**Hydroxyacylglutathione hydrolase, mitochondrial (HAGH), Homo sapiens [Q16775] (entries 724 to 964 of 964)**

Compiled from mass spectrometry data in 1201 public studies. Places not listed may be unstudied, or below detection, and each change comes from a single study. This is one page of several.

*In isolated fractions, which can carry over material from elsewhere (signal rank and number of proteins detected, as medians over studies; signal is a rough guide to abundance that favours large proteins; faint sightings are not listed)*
* brain, sarkosyl-insoluble fraction  no. 590 of 2500 (1 study)
* white matter, extracellular vesicles  no. 750 of 3500 (1 study)
* HEK293F cells, cytoplasm  no. 970 of 5700 (1 study)
* retina, RIPA buffer extract  no. 860 of 4600 (1 study)
* hippocampus, lysis buffer extract  no. 850 of 4300 (1 study)
* WI-26 fibroblasts, culture medium  no. 580 of 2000 (1 study)
* cerebral cortex, synaptoneurosomes  no. 980 of 5400 (1 study)
* pancreatic ductal adenocarcinoma cells, secretome  no. 750 of 3100 (1 study)
* MDA-MB-231 cells, cytosol  no. 960 of 4200 (1 study)
* hippocampus, RIPA buffer extract  no. 960 of 4200 (1 study)
* HEK293T cells, mitochondria  no. 820 of 2800 (1 study)
* HEK293 cells, mitochondria  no. 920 of 3400 (5 studies, 300 to 1400)
* brain white matter, myelin  no. 1100 of 4600 (1 study)
* colorectal cancer organoids, culture medium  no. 1000 of 3700 (1 study)
* angular gyrus, sarkosyl-insoluble fraction  no. 1600 of 7500 (1 study)
* LAPC-4 cells, extracellular vesicles  no. 1600 of 5600 (1 study)
* fibroblasts, cytosol (Homo sapiens with Murine respirovirus)  no. 1600 of 5900 (1 study)
* fibroblasts, cytosol  no. 1700 of 6100 (1 study)
* IMR-90 cells, soluble fraction  no. 2000 of 7100 (1 study)

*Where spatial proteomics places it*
* mitochondrion  MRC-5 cells, fibroblasts, HEK293 cells, iNeurons
* cytosol  U2OS cells, SGBS adipocytes, SGBS preadipocytes, iPSC-CMs, A549 cells

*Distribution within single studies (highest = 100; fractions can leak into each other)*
* MCF7 cells 100, SK-BR-3 cells 87, LCC2 cells 82, HCC70 cells 76, down to HCC1937 cells 49
* HCC1419 cells 100, MCF7 cells 76, MDA-MB-157 cells 60, SUM149PT cells 58, down to CAL-51 cells 47
* cortical neurons 100, neural progenitor cells 41
* hepatocytes 100, Kupffer cells 7, hepatic stellate cells 3, liver sinusoidal endothelial cells 2
* foreskin fibroblasts 100, embryoid bodies 62, induced pluripotent stem cells 41
* foreskin fibroblasts 100, embryoid bodies 71, embryonic stem cells 48
* foreskin fibroblasts 100, embryoid bodies 85, embryonic stem cells 52
* SKM-1 cells 100, OCI-AML3 cells 96, MM1 cells 93, PL-21 cells 91, down to NB4 cells 33
* SK-MEL-1 cells 100, SK-MEL-3 cells 62, A375 cells 55, SH-4 cells 55, down to RPMI-7951 cells 17
* Jurkat cells 100, TALL-104 cells 100, A3 cells 82, CCRF-HSB-2 cells 73, down to TANOUE cells 15
* TT cells 100, COR-L24 cells 52, SU.86.86 cells 9, KYSE-270 cells 5
* 2102Ep cells 100, foreskin fibroblasts 42, embryonic stem cells 25
* HUVEC 100, iPSC-derived endothelial cells 33, induced pluripotent stem cells 9
* Jurkat cells 100, CAL-33 cells 33, HEK293T cells 25, SK-N-AS cells 25
* SNU-182 cells 100, HepG2 cells 84, SNU-387 cells 68, PLC/PRF/5 cells 47, down to HuH-6 cells 18
* MCF7 cells 100, Jurkat cells 90, SK-MEL-2 cells 55, NCI-H2030 cells 43, down to BLM cells 23
* Panc 10.05 cells 100, MIA PaCa-2 cells 96, SW1990 cells 87, PANC-1 cells 77, down to AsPC-1 cells 44
* Jurkat cells 100, LNCaP cells 83, HepG2 cells 71, HEK293 cells 45, down to U2OS cells 5
* SNU-182 cells 100, HepG2 cells 84, SNU-387 cells 67, PLC/PRF/5 cells 47, down to Huh-6 cells 18
* GIN31 cells 100, astrocytes 68, GIN28 cells 59, GIN8 cells 44
* pancreatic stellate cells 100, PANC-1 and stellate cell co-culture 44, PANC-1 cells 42
* pancreatic stellate cells 100, PANC-1 cells 40, PANC-1 and stellate cell co-culture 40
* KURAMOCHI cells 100, JHOC-5 cells 50, SK-OV-3 cells 48, A2780 cells 47, down to ES-2 cells 27
* fractions of neural stem cells: cytosol 100, whole 75, nucleus 27
* NOMO-1 cells 100, K562 cells 79, MOLM-16 cells 32
* fractions of MDA-MB-231 cells: motile vesicles 100, blebbisomes 54, large extracellular vesicles 44, small extracellular vesicles 15

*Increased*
* 22Rv1 prostate cancer cells vs benign RWPE-1 cells, both in MEM [human 22Rv1 prostate cancer cells vs human RWPE-1 benign prostate epithelial cells]: 2× (n=3)
* PR8 virus with NS1 F103/M106 infection vs mock [human A549 cells]: 1.6× (n=6)
* 7 days storage vs immediate processing, citrate tube [large extracellular vesicles isolated from blood plasma of healthy adults]: 13× (n=3)
* day 70 vs day 0 of differentiation [human cerebral organoids derived from stem cells]: 1.6× (n=4)
* day 120 vs day 0 of differentiation [human cerebral organoids derived from stem cells]: 1.8× (n=4)
* subarachnoid hemorrhage vs control [cerebrospinal fluid from human patients]: 1.9× (n=4)
* doxycycline-induced EWSR1-ERG knockdown vs untreated [human CHLA-25 Ewing sarcoma cells with doxycycline-inducible EWSR1-ERG shRNA]: 1.7× (n=3)
* neurons vs neural progenitor cells [cortical neurons differentiated from human induced pluripotent stem cells vs neural progenitor cells differentiated from human induced pluripotent stem cells]: 2.4× (n=6)
* cortical organoids (IDMA medium) vs undifferentiated iPSCs [10-week cortical organoids differentiated from human induced pluripotent stem cells vs human induced pluripotent stem cells (UCLiOO017-A-1 line)]: 7× (n=3)
* cortical organoids (BrainPhys medium) vs undifferentiated iPSCs [10-week cortical organoids differentiated from human induced pluripotent stem cells vs human induced pluripotent stem cells (UCLiOO017-A-1 line)]: 7.3× (n=3)
* PIM3 overexpression vs empty vector control [stably transduced human cultured cells]: 1.6× (n=3)
* Torin vs DMSO [cultured human cells (FamC set)]: 1.5× (n=4)
* 14 days of differentiation (PBS) vs undifferentiated [human neural stem cells differentiated in culture for 14 days vs human neural stem cells in culture]: 2.3× (n=3)
* 30 days of differentiation vs undifferentiated stem cells [human neocortex-derived neuroepithelial stem cell cultures]: 4.5× (n=3)
* 60 days of differentiation vs undifferentiated stem cells [human neocortex-derived neuroepithelial stem cell cultures]: 4.2× (n=3)
* 90 days of differentiation vs undifferentiated stem cells [human neocortex-derived neuroepithelial stem cell cultures]: 4.4× (n=3)
* 120 days of differentiation vs undifferentiated stem cells [human neocortex-derived neuroepithelial stem cell cultures]: 3.2× (n=2)
* rosiglitazone vs solvent control [adipocytes differentiated in culture from stromal vascular fraction cells of human subcutaneous adipose tissue]: 2.4× (n=7)
* embryoid bodies vs iPSCs [embryoid bodies differentiated from human hi12 iPSCs vs human hi12 induced pluripotent stem cells]: 1.4× (n=3)
* embryoid body differentiation vs undifferentiated stem cells [embryoid bodies differentiated from human H9 embryonic stem cells vs human H9 embryonic stem cells]: 1.4× (n=3)
* embryoid body differentiation vs undifferentiated stem cells [embryoid bodies differentiated from human HS980 embryonic stem cells vs human HS980 embryonic stem cells]: 1.6× (n=3)
* polychromatophilic stage vs late basophilic stage [FACS-sorted erythroid cells from in vitro differentiation of human CD34+ hematopoietic stem and progenitor cells]: 1.8× (n=4)
* orthochromatic stage vs polychromatophilic stage [FACS-sorted erythroid cells from in vitro differentiation of human CD34+ hematopoietic stem and progenitor cells]: 1.7× (n=4)
* Barrett's esophagus vs normal esophagus [esophageal biopsies from humans]: 2.8× (n=5)
* doxycycline-induced EWSR1-ERG knockdown vs untreated [human EW-3 Ewing sarcoma cells with doxycycline-inducible EWSR1-ERG shRNA]: 1.7× (n=3)
* doxycycline-induced EWSR1-FLI1 knockdown vs untreated [human EW-7 Ewing sarcoma cells with doxycycline-inducible EWSR1-FLI1 shRNA]: 1.6× (n=3)
* gefitinib-resistant HCC827/GR vs parental HCC827 [human HCC827 lung adenocarcinoma cells]: 2.9× (n=3)
* chronic heat stress 39 °C for 4 days vs 37 °C, Hsp90α knockout [human HEK293T cells]: 2.1× (n=3)
* chronic heat stress 39 °C for 4 days vs 37 °C, Hsp90β knockout [human HEK293T cells]: 1.8× (n=3)
* 14 days on 3D PDMS scaffolds vs day 0 [CD34-positive hematopoietic stem cells from mobilized peripheral blood of healthy donors, expanded in vitro]: 1.9× (n=4)
* day 11 vs day 7 of culture [human hematopoietic stem cells cultured ex vivo]: 4.9× (n=4)
* testosterone, follistatin and myokine cocktail combined vs untreated [human embryonic stem cell-derived skeletal muscle myotubes (GENEA016 line) differentiated in culture]: 1.6× (n=3)
* follistatin vs untreated [human embryonic stem cell-derived skeletal muscle myotubes (GENEA016 line) differentiated in culture]: 1.9× (n=3)
* HCMV infection (72 h) vs mock, in wild-type cells [human HFF-1 foreskin fibroblasts]: 1.5× (n=4)
* miR-940 overexpression vs control pre-miR transfection [human HT-1080 fibrosarcoma cells]: 1.8× (n=4)
* PSTK knockout vs wild type [human HT-1080 cells]: 1.6× (n=5)
* PSTK knockout vs wild type, both treated with BSO [human HT-1080 cells]: 2.3× (n=5)
* PHD2 and GSTP1 double knockout vs control [human HT29 colorectal cancer cells]: 1.6× (n=3)
* ionizing radiation-induced senescence vs proliferating cells [human hTERT RPE-1 retinal pigment epithelial cells]: 2.1× (n=4)
* day 7 vs day 0 of differentiation [human imBMEP-A immortalized bone marrow erythroid progenitor cells]: 5.5× (n=8)
* replicative senescent vs proliferative [NP-40-insoluble fraction of human IMR90 lung fibroblasts]: 1.7× (n=4)
* replicative senescent vs proliferative, both ATP-supplemented [NP-40-insoluble fraction of human IMR90 lung fibroblasts]: 1.7× (n=4)
* Inflachromene (5 days) vs untreated [proliferative early-passage human IMR90 lung fibroblasts]: 1.5× (n=3)
* induced hepatocytes vs iPSCs, both control [induced hepatocytes differentiated from human iPSCs in culture vs human induced pluripotent stem cells]: 1.8× (n=5)
* Ngn2-induced neurons (18 days) vs hiPSCs [human hiPSC-derived Ngn2-induced neurons vs human hiPSCs]: 12× (n=2)
* differentiation time point 10 vs time point 1 [human iPSC-derived NGN2-induced glutamatergic neurons]: 6.1× (n=2)
* day 2 vs day 0 of neuronal differentiation [H9 human embryonic stem cells differentiating into induced neurons by NGN2 induction]: 1.9× (n=2)
* day 4 vs day 0 of neuronal differentiation [H9 human embryonic stem cells differentiating into induced neurons by NGN2 induction]: 2.5× (n=2)
* day 6 vs day 0 of neuronal differentiation [H9 human embryonic stem cells differentiating into induced neurons by NGN2 induction]: 3.5× (n=2)
* day 8 vs day 0 of neuronal differentiation [H9 human embryonic stem cells differentiating into induced neurons by NGN2 induction]: 5.2× (n=2); this study has 2 more such comparisons
* 9 days of differentiation vs undifferentiated iPSCs [human iPSC-derived NGN2-induced glial-free excitatory neurons (igNeurons) differentiated from iPSCs]: 12× (n=3)
* day 40 neurons vs undifferentiated iPSCs [human iPSC-derived NGN2-induced glial-free excitatory neurons (igNeurons) differentiated from iPSCs]: 18× (n=3)
* day 7 of neuronal induction vs undifferentiated iPSCs [human iPSC-derived cells carrying doxycycline-inducible NGN2, cultured feeder-free]: 9.9× (n=3)
* day 14 of neuronal induction vs undifferentiated iPSCs [human iPSC-derived cells carrying doxycycline-inducible NGN2, cultured feeder-free]: 9.2× (n=3)
* day 60 vs day 5 of maturation, wild type [human iPSC-derived cardiomyocytes]: 5.6× (n=3)
* day 60 vs day 5 of maturation, cTnC D65A mutant [human iPSC-derived cardiomyocytes]: 5× (n=3)
* iPSC-derived endothelial cells (day 21) vs undifferentiated iPSCs [human iPSC-derived endothelial cells vs human induced pluripotent stem cells]: 3.6× (n=3)
* day 17 of differentiation vs day 0 [human induced pluripotent stem cells differentiated into keratinocytes in culture]: 2.1× (n=5)
* day 3 of neuronal differentiation vs undifferentiated iPSCs [human KOLF2.1J iPSCs differentiated into neurons in culture]: 2.2× (n=5)
* day 7 of neuronal differentiation vs undifferentiated iPSCs [human KOLF2.1J iPSCs differentiated into neurons in culture]: 5.7× (n=5)
* day 10 of neuronal differentiation vs undifferentiated iPSCs [human KOLF2.1J iPSCs differentiated into neurons in culture]: 8.4× (n=5)
* day 14 of neuronal differentiation vs undifferentiated iPSCs [human KOLF2.1J iPSCs differentiated into neurons in culture]: 10× (n=5); this study has 2 more such comparisons
* day 3 vs day 0 of doxycycline-induced NGN3 differentiation [human NGN3-inducible iPSC-derived neurons (NGN3m line) differentiated in culture]: 3× (n=3)
* day 5 vs day 0 of doxycycline-induced NGN3 differentiation [human NGN3-inducible iPSC-derived neurons (NGN3m line) differentiated in culture]: 4.1× (n=3)
* day 13 of differentiation vs day 0 iPSCs [human Ff-I01 iPSCs differentiated into hepatocyte-like cells in 2D culture]: 1.3× (n=3)
* day 17 of differentiation vs day 0 iPSCs [human Ff-I01 iPSCs differentiated into hepatocyte-like cells in 2D culture]: 2.8× (n=2)
* day 21 of differentiation vs day 0 iPSCs [human Ff-I01 iPSCs differentiated into hepatocyte-like cells in 2D culture]: 3.4× (n=3)
* apical-out suspension culture vs Matrigel culture, both in differentiation medium for 6 days [human jejunal enteroids derived from adult stem cells]: 2.3× (n=4)
* pitavastatin (24 h) vs DMSO, in LacZ-expressing cells [chronically BRAF-inhibitor adapted human K029A melanoma cells]: 1.3× (n=3)
* PMA vs untreated, in SNORD127-inactivated cells [human K562 cells with SNORD127 gene inactivated]: 1.7× (n=3)
* PMA vs untreated, in SNORD91A-inactivated cells [human K562 cells with SNORD91A gene inactivated]: 2.5× (n=4)
* imatinib vs untreated in K562 [human K562 chronic myeloid leukemia cells and their imatinib-resistant derivative ImR]: 1.4× (n=4)
* differentiation day 1 (24 h) vs proliferating myoblasts (day -1) [immortalized human KM155C25 skeletal muscle satellite cells]: 1.3× (n=3)
* differentiation day 2 (48 h) vs proliferating myoblasts (day -1) [immortalized human KM155C25 skeletal muscle satellite cells]: 1.5× (n=3)
* differentiation day 3 (72 h) vs proliferating myoblasts (day -1) [immortalized human KM155C25 skeletal muscle satellite cells]: 1.8× (n=3)
* differentiation day 4 (96 h) vs proliferating myoblasts (day -1) [immortalized human KM155C25 skeletal muscle satellite cells]: 2.3× (n=3)
* hepatocellular carcinoma vs intrahepatic cholangiocarcinoma on normal liver [fresh-frozen tumour tissue from patients with liver or bile duct cancers]: 2.2× (n=6)
* LNCaP prostate cancer cells vs benign RWPE-1 cells, both in MEM [human LNCaP prostate cancer cells vs human RWPE-1 benign prostate epithelial cells]: 2.8× (n=3)
* day 15 of differentiation vs day 0, wild type [human LUHMES cells differentiated towards neurons in culture]: 7.6× (n=3)
* M1 macrophages vs monocytes [monocyte-derived myeloid cells from healthy human blood donors vs monocytes from healthy human blood donors]: 2.2× (n=3)
* M2 macrophages vs monocytes [monocyte-derived myeloid cells from healthy human blood donors vs monocytes from healthy human blood donors]: 3× (n=3)
* STARD7 shRNA knockdown vs control shRNA [human MCF7 breast cancer cells]: 2.5× (n=3)
* palbociclib (7 days) vs DMSO, in serum-containing medium [human MDA-MB-231 breast cancer cells]: 1.6× (n=2)
* palbociclib (7 days) vs DMSO, serum-free medium for the last 24 h [human MDA-MB-231 breast cancer cells]: 1.5× (n=3)
* palbociclib (7 days) vs DMSO [serum-free culture medium of human MDA-MB-231 breast cancer cells]: 1.5× (n=3)
* radioresistant vs parental (radiosensitive) [human MDA-MB-231 triple-negative breast cancer cells]: 1.7× (n=3)
* PMA (96 h) vs untreated [human MO3.13 oligodendroglial cell line]: 2.4× (n=3)
* PMA vs untreated [human MO3.13 oligodendroglial cell line]: 2.7× (n=3)
* 100 nM crenolanib vs DMSO control [human MOLM-14 acute myeloid leukemia cells]: 1.3× (n=3)
* day 10 vs day 1 of differentiation, with IGF1 [primary human myotubes differentiated in culture from skeletal muscle myoblasts in serum-free medium]: 1.7× (n=4)
* ALKAL2 with lorlatinib vs ALKAL2 alone, 24 h [human NB1 neuroblastoma cells]: 1.4× (n=2)
* neural progenitor cells vs pluripotent stem cells [neural progenitor cells differentiated from human induced pluripotent stem cells vs human induced pluripotent stem cells]: 5.7× (n=6)
* DOT1L inhibitor plus EZH2 inhibitor vs DMSO [human OCI-Ly8 diffuse large B cell lymphoma cells]: quantified only in Combination (n=4)
* RMC-7977 (168 h) vs DMSO [human PANC-1 pancreatic cancer cells]: 1.9× (n=3)
* PC3 prostate cancer cells vs benign RWPE-1 cells, both in MEM [human PC3 prostate cancer cells vs human RWPE-1 benign prostate epithelial cells]: 1.6× (n=3)
* day 8 vs day 0 of neuronal induction, 2D culture [human ReNcell neural stem cells differentiated into neurons]: 1.9× (n=2)
* day 18 vs day 0 of neuronal induction, 2D culture [human ReNcell neural stem cells differentiated into neurons]: 2.2× (n=2)
* FLCN knockout vs FLCN wild-type [human RPTEC/TERT1 renal proximal tubular epithelial cells]: 2.1× (n=3)
* retinoic acid (7 days) vs vehicle [human SH-SY5Y neuroblastoma cells]: 1.8× (n=3)
* differentiated vs undifferentiated, wild type [human SH-SY5Y neuroblastoma cells]: 1.7× (n=3)
* retinoic acid in 10% FBS for 6 days vs undifferentiated [human SH-SY5Y neuroblastoma cells]: 1.5× (n=3)
* retinoic acid then retinoic acid plus TPA in 10% FBS for 6 days vs undifferentiated [human SH-SY5Y neuroblastoma cells]: 1.9× (n=3)
* retinoic acid in 3% FBS for 6 days vs undifferentiated [human SH-SY5Y neuroblastoma cells]: 1.7× (n=3)
* retinoic acid then retinoic acid plus TPA in 3% FBS for 6 days vs undifferentiated [human SH-SY5Y neuroblastoma cells]: 2.2× (n=3)
* 2 days after wounding vs 1 day after wounding [full-thickness skin biopsies from leg wounds of healthy older adults]: 1.6× (n=14)
* periprosthetic joint infection vs non-infectious arthroplasty failure [sonicate fluid from arthroplasty components removed at revision surgery from people]: 2.4× (n=24)
* postoperative leakage vs no leakage, day 1 after surgery [postoperative abdominal drain fluid from patients after pancreatic surgery]: 2× (n=14)
* early-onset Alzheimer's disease vs age-matched cognitively unimpaired younger controls [post-mortem middle temporal lobe grey matter from human donors]: 1.5× (n=11)
* PMA-differentiated M0 macrophages vs undifferentiated THP-1 monocytes [PMA-differentiated human THP-1 macrophages vs human THP-1 cells]: 2× (n=3)
* CPSF6 knockdown vs non-silencing control, both at 37 °C [human U-2 OS osteosarcoma cells]: 1.5× (n=4)
* H2O2 (60 min) vs untreated [chromatin fraction of human U2OS cells]: 1.6× (n=4)
* prostratin vs untreated [human U937 promonocytic cells]: 1.3× (n=3)
* reconditioning with whole blood vs decellularized [tissue-engineered human veins]: 1.9× (n=15)
* etoposide-resistant WERI-ETOR vs parental WERI-RB1 [human WERI-RB1 retinoblastoma cells]: 1.8× (n=5)
* aging vs control [human WI-38 fibroblast cells]: 2.2×

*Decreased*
* EBV infection (2 days) vs uninfected [primary B cells isolated from human peripheral blood and cultured]: 1.6× (n=3)
* EBV infection (4 days) vs uninfected [primary B cells isolated from human peripheral blood and cultured]: 2.1× (n=3)
* EBV infection (7 days) vs uninfected [primary B cells isolated from human peripheral blood and cultured]: 2.3× (n=3)
* EBV infection (14 days) vs uninfected [primary B cells isolated from human peripheral blood and cultured]: 2.1× (n=3)
* EBV infection (28 days) vs uninfected [primary B cells isolated from human peripheral blood and cultured]: 2× (n=3)
* bone marrow (immature) reticulocytes vs circulating reticulocytes [human bone marrow reticulocytes vs human circulating reticulocytes isolated from peripheral blood]: 1.9× (n=4)
* BT-549 triple-negative breast cancer cells vs non-tumorigenic MCF-10A cells [human BT-549 breast cancer cells vs human MCF-10A breast epithelial cells]: 2.7× (n=9)
* toxic epidermal necrolysis vs healthy skin [pan-cytokeratin-positive keratinocytes laser-microdissected from FFPE skin biopsies of people]: 2.1× (n=5)
* STIL vs FOXJ1-negative epithelium [laser-microdissected epithelial cells from human fallopian tube lesions and high-grade serous carcinoma]: 1.6× (n=8)
* high-irradiance blue light vs dark control [human HaCaT keratinocytes]: quantified only in control (n=3)
* ATP5MG-tFT vs ILE-Deg-tFT expression [human HEK293 Flp-In T-REx cells]: 2× (n=4)
* iPSC 201B7 vs parental dermal fibroblasts [human induced pluripotent stem cells 201B7 vs human dermal fibroblasts HDF1388 in culture]: 2.1× (n=3)
* lesional vs non-lesional skin of psoriasis patients [laser-microdissected inner epidermis (excluding stratum corneum) of human skin biopsies]: 1.6× (n=8)
* lesional psoriasis skin vs healthy control skin [laser-microdissected inner epidermis (excluding stratum corneum) of human skin biopsies]: 1.7× (n=8)
* HSV-1 (MOI 1, 5 days) vs mock infection [human iPSC-derived (KOLF2.1J) neurons differentiated for 21 days]: 1.5× (n=3)
* chronic BRAF-inhibitor resistant vs parental, both DMSO-treated [human K029A melanoma cells]: 1.9× (n=3)
* imatinib-resistant ImR vs parental K562, both drug-free [human K562 chronic myeloid leukemia cells and their imatinib-resistant derivative ImR]: 1.5× (n=4)
* chromophobe renal cell carcinoma tumour vs adjacent healthy kidney tissue [adjacent non-tumour kidney tissue from patients with chromophobe renal cell carcinoma]: 2.2× (n=10)
* diabetic kidney disease vs non-diseased kidney [formalin-fixed paraffin-embedded kidney explant tissue from humans]: 1.6× (n=5)
* hepatocellular carcinoma tumor vs adjacent non-tumor tissue [liver tissue from patients with hepatocellular carcinoma]: 2.9× (n=124)
* hepatocellular carcinoma tumor vs matched adjacent non-tumor tissue [liver tissue of hepatocellular carcinoma patients]: 1.9× (n=8)
* lymphocyte-rich hepatocellular carcinoma vs adjacent normal tissue [formalin-fixed paraffin-embedded liver tissue from patients with hepatocellular carcinoma]: 2.5× (n=13)
* hepatocellular carcinoma tumor vs adjacent non-tumorous liver [immune cell-depleted cell pellets (tumor, hepatocyte and stromal cells) from liver tissue of patients with hepatocellular carcinoma]: 1.8× (n=29)
* severe alcohol-related hepatitis vs healthy liver [RIPA-soluble protein fraction of human liver tissue]: 2.3× (n=11)
* alcohol-related cirrhosis vs healthy liver [RIPA-soluble protein fraction of human liver tissue]: 1.6× (n=11)
* severe alcohol-related hepatitis vs healthy liver [RIPA-insoluble protein fraction of human liver tissue]: 1.7× (n=11)
* lung adenocarcinoma vs matched adjacent normal lung [surgically resected lung tissue from lung adenocarcinoma patients]: 2.3× (n=22)
* lung tumor vs normal tumor-adjacent tissue [lung tissue of non-small cell lung cancer patients]: 1.7× (n=25)
* large cell carcinoma vs adenocarcinoma [early-stage non-small cell lung cancer tumours]: 1.3× (n=22)
* doxycycline-induced expanded PABPN1 (Ala16) vs vehicle [cytosolic fraction of human MB135 myoblasts with inducible PABPN1 Ala16]: 1.7× (n=3)
* Plasmax vs DMEM culture medium [human MDA-MB-231BR breast cancer cells]: quantified only in DMEM (n=3)
* ALKAL2 (24 h) vs untreated [human NB1 neuroblastoma cells]: 1.3× (n=2)
* acinar cell carcinoma vs normal [formalin-fixed paraffin-embedded pancreas tissue from people]: 2.3× (n=9)
* pancreatoblastoma vs normal [formalin-fixed paraffin-embedded pancreas tissue from people]: 3.3× (n=9)
* pancreatic ductal adenocarcinoma vs normal [formalin-fixed paraffin-embedded pancreas tissue from people]: 3.7× (n=9)
* aged vs young, no neurological disease [prefrontal cortex grey matter (Brodmann area 9) of adult men]: 3.2× (n=12)
* signet ring carcinoma cells vs non-cancerous epithelial cells [laser-microdissected cells from formalin-fixed prostate tissue of a patient with signet ring cell carcinoma]: 1.7× (n=3)
* 48 h after enzymatic dissociation vs undissociated monolayer [human induced pluripotent stem cell-derived retinal pigment epithelium monolayers]: 1.3× (n=3)
* Sertoli cell only syndrome vs obstructive azoospermia with normal spermatogenesis [formalin-fixed paraffin-embedded testis biopsies from men with azoospermia]: 2.1× (n=9)
* Semliki Forest virus infection vs mock [human THP-1 cells]: 1.6× (n=4)
* TNF plus Smac mimetic plus IDN-6556 (7 h) vs untreated [culture supernatant of human U937 cells]: 2.2× (n=4)

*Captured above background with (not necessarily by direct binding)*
* GFP-METTL9 pull-down vs GFP alone [GFP-Trap pull-downs from human HEK-293 T-REx Flp-In cells]: 6.1× (n=3)
* YAP1 pull-down vs GFP alone pull-down [Strep-Tactin pull-downs of SH-tagged bait proteins from tetracycline-induced human T-REx HEK293 Flp-In cells]: 2.2× (n=3)
* PRICKLE2 miniTurboID vs miniTurboID alone [streptavidin pull-downs of biotinylated proteins from human HEK293 T-REx cells expressing miniTurboID-V5]: 2.9× (n=5)
* double-stranded DNA oligomer 033 pull-down vs beads only [lysates of interferon-treated, differentiated HBV-replicating HepG2H1.3 cells, pulled down with streptavidin beads]: 2.9× (n=4)

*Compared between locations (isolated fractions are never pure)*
* embryonal carcinoma cells vs foreskin fibroblasts [Homo sapiens]: 2.5× higher (n=3)
* late vs early endosomes, infected without amphotericin B [Homo sapiens A549 cells]: 1.7× higher (n=3)
* blood outgrowth endothelial cells vs umbilical vein endothelial cells, both untreated [Homo sapiens]: 1.5× higher (n=3)
* density fraction 4 (endo-lysosomal-enriched EVs) vs fraction 1 (plasma membrane-enriched EVs) [extracellular vesicles isolated by density gradient from postmortem brain tissue of individuals with Alzheimer's disease]: 2.3× lower (n=8)
* density fraction 7 (mitochondria-enriched EVs) vs fraction 4 (endo-lysosomal-enriched EVs) [extracellular vesicles isolated by density gradient from postmortem brain tissue of individuals with Alzheimer's disease]: 1.7× lower (n=8)
* density fraction 8 vs fraction 1 [extracellular vesicles isolated by density gradient from postmortem brain tissue of individuals with Alzheimer's disease]: 5× lower (n=5)
* nucleus vs cytosol, resting cells [Homo sapiens CD4+ T cells]: 4× lower (n=3)
* membrane/organelle fraction vs cytosol, resting cells [Homo sapiens CD4+ T cells]: 2× lower (n=3)
* isolated cerebral vessels vs bulk cortical tissue [cortical brain tissue of healthy adult humans]: 9.2× lower (n=4)
* FOXJ1-positive vs FOXJ1-negative epithelium [laser-microdissected epithelial cells from human fallopian tube lesions and high-grade serous carcinoma]: 2.1× higher (n=25)
* fibroblasts vs iPSCs [Homo sapiens]: 2.2× higher (n=3)
* foreskin fibroblasts vs H9 embryonic stem cells [Homo sapiens]: 2.1× higher (n=3)
* foreskin fibroblasts vs HS980 embryonic stem cells [Homo sapiens]: 1.9× higher (n=3)
* nuclear fraction vs cytoplasmic fraction [Homo sapiens HEK293F cells]: 3.5× lower (n=4)
* hepatic stellate cells vs hepatocytes [Homo sapiens]: 28× lower (n=3)
* HepG2 cells vs PH5CH hepatocytes [Homo sapiens]: 2.5× higher (n=3)
* Huh-7 Lunet hepatoma cells vs HEK293 cells [Homo sapiens]: 1.5× higher (n=4)
* HUVECs vs iPSCs [Homo sapiens]: 8.5× higher (n=3)
* hiPS cells vs HEK293 cells, both carrying inducible KRAB-dCas9 [Homo sapiens]: 3.4× lower (n=3)
* KURAMOCHI vs OVSAHO cells [Homo sapiens]: 2.4× higher (n=6)
* KURAMOCHI vs NIHOVCAR3 cells [Homo sapiens]: 2.6× higher (n=6)
* KURAMOCHI vs CAOV3 cells [Homo sapiens]: 2.8× higher (n=6)
* liver sinusoidal endothelial cells vs hepatocytes [Homo sapiens]: 45× lower (n=3)
* MoVes vs small EVs [extracellular vesicles from human MDA-MB-231 breast cancer cells]: 6.5× higher (n=3)
* monocytes vs CD8+ T cells [Homo sapiens]: 1.7× lower (n=4)
* nucleus vs whole cell input [human neural stem cells]: 2.8× lower (n=4)
* nucleus vs cytosol [human neural stem cells]: 3.7× lower (n=4)
* hSYN1::dTomato+ neurons vs SOX2::EGFP+ progenitors at day 40 [Homo sapiens]: 2.5× higher (n=3)
* hSYN1::dTomato+ neurons vs SOX2::EGFP+ progenitors at day 60 [Homo sapiens]: 1.6× higher (n=3)
* hSYN1::dTomato+ neurons vs SOX2::EGFP+ progenitors at day 90 [Homo sapiens]: 1.3× higher (n=3)
* hSYN1::dTomato+ neurons vs SOX2::EGFP+ progenitors at day 120 [Homo sapiens]: 1.3× higher (n=3)
* ductal organoids vs exocrine tissue [Homo sapiens]: 4.1× lower (n=2)
* PC3 vs 22RV1 cells, both vehicle controls in full medium [Homo sapiens]: 2.1× lower (n=2)

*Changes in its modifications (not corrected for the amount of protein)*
* K244 acetylation (Q16775): HDAC3 knockout with catalytically inactive HDAC3 vs wild type [human HAP1 cells]: 2.1× lower (n=3)